== UBP2, Ubiquitin carboxyl-terminal hydrolase 2, Arabidopsis thaliana [Q8W4N3] ==

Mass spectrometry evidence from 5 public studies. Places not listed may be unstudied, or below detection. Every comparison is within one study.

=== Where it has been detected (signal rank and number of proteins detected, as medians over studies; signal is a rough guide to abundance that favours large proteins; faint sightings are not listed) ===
* shoot  rank 3100 of 6100 (2 studies, 2100 to 4200)
* whole plant  rank 7100 of 10000 (1 study)

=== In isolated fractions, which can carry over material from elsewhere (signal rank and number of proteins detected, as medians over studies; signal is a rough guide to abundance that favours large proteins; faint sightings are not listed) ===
* leaf, cell wall  rank 340 of 2300 (1 study)

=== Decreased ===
* seeds of Arabidopsis thaliana accession Cvi-0 vs seeds of Arabidopsis thaliana accession Col-0 | Cvi-0 vs Col-0, imbibed seeds, monosomal fraction | 5x (n=3)